## Arabidopsis thaliana VRN1, B3 domain-containing transcription factor VRN1 [Q8L3W1]

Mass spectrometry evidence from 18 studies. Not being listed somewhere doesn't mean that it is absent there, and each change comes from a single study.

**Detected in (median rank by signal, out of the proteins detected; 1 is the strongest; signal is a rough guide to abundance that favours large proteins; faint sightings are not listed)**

• seed; rank 1700 of 7800 (1 study)
• root; rank 1600 of 5700 (6 studies, 1100 to 2900)
• shoot; rank 2400 of 6100 (2 studies, 2100 to 2600)
• leaf; rank 2400 of 4300 (1 study)
• whole plant; rank 3900 of 10000 (1 study)
• seedling; rank 3700 of 6000 (4 studies, 3500 to 4100)

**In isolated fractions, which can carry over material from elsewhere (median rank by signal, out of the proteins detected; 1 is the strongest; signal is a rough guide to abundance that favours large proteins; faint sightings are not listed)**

• inflorescence, nuclei-enriched extract; rank 730 of 3200 (1 study)

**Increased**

• 72 h white light vs 0 h (etiolated) — whole seedlings of Arabidopsis thaliana Col-0 grown 3 days in the dark — 1.9× (n=3)

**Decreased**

• proUBQ10::sfGFP-MfnG (OMY-producing) vs wild type — roots of 14-day-old Arabidopsis thaliana seedlings grown on MS Gelzan plates — 1.7× (n=3)

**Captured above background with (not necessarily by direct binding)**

• nuclear TurboID-YFP-NLS vs wild type, both with 50 µM biotin for 3 h — streptavidin pull-downs from 5-day-old Arabidopsis thaliana seedlings — 2.2× (n=3)
• AtGRP7 RNA bait pull-down vs empty beads — AtGRP7 RNA-bait pull-downs from nuclear protein extract of Arabidopsis thaliana seedlings vs empty-bead pull-downs from nuclear protein extract of Arabidopsis thaliana seedlings — 2.2× (n=4)
• histone H2B-TurboID pull-down vs nuclear TurboID-YFP control — biotin-labelled streptavidin pull-downs from transgenic Arabidopsis thaliana seedlings expressing nuclear TurboID-YFP — 3.1× (n=3)
• ACINUS-VENUS-TurboID pull-down vs YFP-TurboID control pull-down — anti-GFP pull-downs from total extracts of 10-day-old Arabidopsis thaliana seedlings — quantified only in ACINUS bait (n=3)
• ACINUS-VENUS-TurboID pull-down vs YFP-TurboID control pull-down — anti-GFP pull-downs from nucleus-enriched extracts of 10-day-old Arabidopsis thaliana seedlings — quantified only in ACINUS bait (n=3)